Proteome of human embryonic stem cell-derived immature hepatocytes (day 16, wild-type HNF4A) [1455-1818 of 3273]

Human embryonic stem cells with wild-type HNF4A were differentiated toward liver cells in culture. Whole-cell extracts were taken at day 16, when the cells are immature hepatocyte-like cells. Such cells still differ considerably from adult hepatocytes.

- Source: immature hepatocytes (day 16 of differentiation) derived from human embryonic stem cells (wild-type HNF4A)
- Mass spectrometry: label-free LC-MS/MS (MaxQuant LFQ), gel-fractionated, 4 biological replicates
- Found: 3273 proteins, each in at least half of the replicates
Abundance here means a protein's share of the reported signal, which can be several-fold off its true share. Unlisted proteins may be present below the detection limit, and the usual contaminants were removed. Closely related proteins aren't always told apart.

symbol	share (ppm)	seen_in
BCAM	52	4/4
DBNL	52	4/4
KDELR2/KDELR1	52	4/4
COPS8	52	4/4
PRRC2C	52	4/4
NDUFA4	52	4/4
DHRS1	51	4/4
TRAPPC4	51	4/4
LRP2	51	4/4
SKIC3	51	4/4
EPB41L2	51	4/4
PFDN1	51	4/4
ARID1A	51	4/4
FDX1	51	4/4
SRRM2	51	4/4
ATP7B	51	4/4
CADM1	51	4/4
AIFM2	51	4/4
SPRYD4	50	4/4
RETREG3	50	4/4
SYAP1	50	4/4
UBE2V2	50	4/4
TCERG1	50	4/4
SLC46A1	50	4/4
PITHD1	50	4/4
BDH1	50	4/4
CRTAP	50	4/4
FARSA	50	4/4
HEBP2	50	4/4
ECE1	50	4/4
PYCR2	50	4/4
PPM1G	50	4/4
SUGT1	49	4/4
RPL5	49	4/4
PCYT2	49	4/4
BAG2	49	4/4
ALDH5A1	49	4/4
NECTIN2	49	4/4
MYO1C	49	4/4
ACTL6A	49	4/4
SDR39U1	49	4/4
DENR	49	4/4
RTRAF	49	4/4
NDUFB9	48	4/4
CDH1	48	4/4
TOR1AIP1	48	4/4
MRPS2	48	4/4
UBE2M	48	4/4
RPL23A	48	4/4
PRPS1/PRPS2/PRPS1L1	48	4/4
CYFIP1	48	4/4
NUP155	48	4/4
G3BP1	48	4/4
RRAGB	48	4/4
FAHD2A/FAHD2B	48	4/4
TMEM41B	48	4/4
TMEM106B	48	4/4
THBS1	48	4/4
TRIP10	48	4/4
ARPC1B	48	4/4
MTX1	48	4/4
CFL2	47	4/4
VTI1B	47	4/4
GPT2	47	4/4
MFF	47	4/4
DYNC1LI1	47	4/4
MRPL37	47	4/4
CSTF3	47	4/4
SLC12A4	47	4/4
SNRPB2	47	4/4
MOV10	47	4/4
DYNC1LI2	47	4/4
ITGA1	47	4/4
GPRC5C	47	4/4
ACO1	46	4/4
MRPS26	46	4/4
HK2	46	4/4
PRKAR1A	46	4/4
SH3GL1	46	4/4
PTRH2	46	4/4
NIPSNAP2	46	4/4
LARS2	46	4/4
TOLLIP	46	4/4
GPX7	46	4/4
MRPL18	46	4/4
BRD4	46	4/4
VAMP7	46	4/4
UCHL3	45	4/4
DCTD	45	4/4
SH3BGRL	45	4/4
MRPL4	45	4/4
MPDZ	45	4/4
SNX1	45	4/4
HMGA1	45	4/4
SRRT	45	4/4
SUPT5H	45	4/4
PPP1R14B	45	4/4
CAB39	45	4/4
VAC14	45	4/4
NAPG	45	4/4
NUP210	45	4/4
MID1IP1	45	4/4
ATXN2L	45	4/4
LRRC1	45	4/4
PSMD10	45	4/4
HGD	45	4/4
CAST	45	4/4
CISD1	45	4/4
ACSL3	44	4/4
OGA	44	4/4
POFUT1	44	4/4
ATAD1	44	4/4
PRKAG1	44	4/4
PPME1	44	4/4
VPS28	44	4/4
KYAT3	44	4/4
TECR	44	4/4
NDUFB4	44	4/4
ACAD9	44	4/4
SLC38A9	44	4/4
ALDH9A1	44	4/4
ENY2	44	3/4
GNG12	44	4/4
SPART	44	4/4
TWF1	44	4/4
PARD6B	44	4/4
THUMPD1	44	4/4
ABCG2	44	4/4
ANO10	44	4/4
CLINT1	44	4/4
GNAQ	44	4/4
LRRFIP1	44	4/4
MAGED2	43	4/4
GMPS	43	4/4
AP2A1	43	4/4
RHOG	43	4/4
RAB32	43	4/4
NXN	43	4/4
MRPL22	43	4/4
PTPRF	43	4/4
MRPL1	43	4/4
DHX9	43	4/4
SERBP1	43	4/4
ATXN10	43	4/4
PTK7	43	4/4
SUMF2	43	4/4
MAN2A1	43	4/4
HMBS	42	4/4
C2orf72	42	4/4
SUCLG1	42	4/4
PLXNA1	42	4/4
C8orf82	42	4/4
TSPAN14	42	4/4
NIF3L1	42	4/4
MCUR1	42	4/4
CDK5RAP3	42	4/4
CUL4B	42	4/4
MRPL15	42	4/4
HDDC3	42	4/4
RAB33B	42	4/4
GCA	42	4/4
RBM12	42	4/4
MAN2B2	42	4/4
COX6C	42	4/4
SNTB1	42	4/4
RPL18	42	4/4
BORCS6	42	4/4
PPIL1	42	4/4
IST1	42	4/4
IGF2BP3	41	4/4
GART	41	4/4
RCN2	41	4/4
BCL2L1	41	4/4
CYP51A1	41	4/4
LARS1	41	4/4
HPGD	41	4/4
DCTN3	41	4/4
NUP93	41	4/4
TIMM50	41	4/4
MESD	41	4/4
SMS	41	4/4
DAZAP1	41	4/4
IPO9	41	4/4
ROCK2	40	4/4
HPDL	40	4/4
EPDR1	40	4/4
TRMT112	40	4/4
NPLOC4	40	4/4
SNRPA	40	4/4
COA3	40	4/4
RAB3D	40	4/4
SPARC	40	4/4
ABCC10	40	4/4
SRXN1	40	4/4
H3-3A/H3C1/H3-4/…	40	3/4
RPL31	40	4/4
PLPBP	40	4/4
XPNPEP1	40	4/4
MRPL19	40	4/4
NUDT11	40	4/4
STK26	40	4/4
PSPC1	40	4/4
EXOSC4	40	4/4
SEC16A	39	4/4
H1-2	39	4/4
UBE2G1	39	3/4
HDHD5	39	4/4
POLR2E	39	4/4
TMBIM6	39	4/4
KXD1	39	4/4
MRPS17	39	3/4
CLCN7	39	4/4
RPL17	39	4/4
PLOD3	39	4/4
ADAM10	39	4/4
SORBS3	39	4/4
PPP2R1B	39	4/4
RFK	39	4/4
MROH1	39	4/4
RPS6KA3	39	4/4
PTRHD1	39	4/4
XPOT	39	4/4
DOCK7	39	4/4
FMO1	39	4/4
PPCS	39	4/4
SFXN3	39	4/4
CD276	39	4/4
NDUFS2	39	4/4
GIPC1	39	4/4
TMEM63A	39	4/4
SLC67A1	38	4/4
AP3B1	38	4/4
NUDT9	38	4/4
TMEM126A	38	4/4
H1-5	38	4/4
MCTS1	38	4/4
RAB6B	38	4/4
OXCT1	38	4/4
RANGAP1	38	4/4
NUP160	38	4/4
TRNT1	38	4/4
CPQ	38	4/4
UNC45A	38	4/4
MAL2	38	4/4
VPS13A	38	4/4
ARFGEF2	38	4/4
PYM1	38	4/4
PEX11B	38	4/4
RPL10	38	4/4
SDHB	38	4/4
DAP3	38	4/4
FMC1	38	4/4
NCBP1	38	4/4
CCDC47	38	4/4
EIF4E	38	4/4
ALDH4A1	38	4/4
RALY	38	4/4
DHCR24	38	4/4
VWA5A	38	4/4
UQCR10	37	4/4
PTCD3	37	4/4
CLCN3	37	4/4
NUCKS1	37	4/4
UBE2H	37	4/4
MRPS35	37	4/4
CORO7/PAM16	37	4/4
FAM169A	37	4/4
TMEM245	37	4/4
TM9SF1	37	4/4
OCLN	37	4/4
MRPL41	37	4/4
AFG3L2	37	4/4
CD47	37	4/4
MRPS34	37	4/4
WASL	37	4/4
GOSR2	37	4/4
MTHFD2	36	4/4
HSD17B2	36	4/4
RPL35	36	4/4
EIF4A3	36	4/4
NTMT1	36	4/4
FDPS	36	4/4
BCL2L13	36	4/4
AP1G1	36	4/4
SRC	36	4/4
HECTD1	36	4/4
TXLNA	36	4/4
PFKM	36	4/4
PRRC2A	36	4/4
IDUA	36	4/4
MFSD1	36	4/4
DNAJC8	36	4/4
TMEM14C	36	4/4
YIPF3	36	4/4
VPS4B	36	4/4
NFU1	36	4/4
EXOSC6	36	4/4
MT-ND4	36	4/4
FUBP3	36	4/4
MPC2	36	4/4
UNC80	35	4/4
MRPL9	35	4/4
MRPL39	35	4/4
AK1	35	4/4
STX8	35	4/4
UBFD1	35	4/4
RPL27	35	4/4
AIP	35	4/4
DCTPP1	35	4/4
HNRNPM	35	4/4
PTGES3	35	4/4
MRPS27	35	4/4
KIF13B	35	4/4
PRMT5	35	4/4
ZPR1	35	4/4
CSDE1	35	4/4
IFT27	35	4/4
RBX1	35	4/4
RPL7A	35	4/4
DCAKD	35	4/4
EWSR1	35	4/4
AKAP13	34	4/4
ACOT7	34	4/4
RAB4B	34	4/4
FKBP9	34	4/4
CLTA	34	4/4
ORMDL3	34	4/4
HGS	34	4/4
KPNA4	34	4/4
UBA3	34	4/4
M6PR	34	4/4
HCCS	34	4/4
CDK2	34	4/4
WDR5	34	4/4
SF3B5	34	4/4
SRM	34	4/4
ELMOD2	34	4/4
STIM1	34	4/4
MAP2K1	34	4/4
GFM1	34	4/4
SLC12A7	34	4/4
SLC7A6	34	3/4
RPL15	34	4/4
AP2S1	34	4/4
WDR18	33	4/4
IRGQ	33	4/4
TIMM9	33	4/4
ADPRS	33	4/4
GGCX	33	4/4
USP47	33	4/4
RNH1	33	4/4
NUDT1	33	4/4
DNAJC19	33	4/4
MGLL	33	4/4
TBC1D9B	33	4/4
MRPL48	33	4/4
UBQLN2	33	4/4
CSNK2A1	33	3/4
CTPS2	33	4/4
DRG2	33	4/4
TMBIM1	33	4/4
DHODH	33	4/4
CIB1	33	4/4
RPS29	33	4/4